**Cavia porcellus SNCA – Alpha-synuclein**

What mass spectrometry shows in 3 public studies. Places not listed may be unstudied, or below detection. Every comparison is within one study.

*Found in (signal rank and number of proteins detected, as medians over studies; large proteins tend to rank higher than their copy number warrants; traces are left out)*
  cochlea | no. 640 of 1300 (1 study)
  choroid | no. 2400 of 6700 (1 study)
  sclera | no. 2500 of 6100 (1 study)
  retina | no. 2700 of 6600 (1 study)

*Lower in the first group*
  aortic constriction plus isoproterenol heart failure vs sham control, in left ventricle free wall of guinea pig hearts: 1.7x (n=4)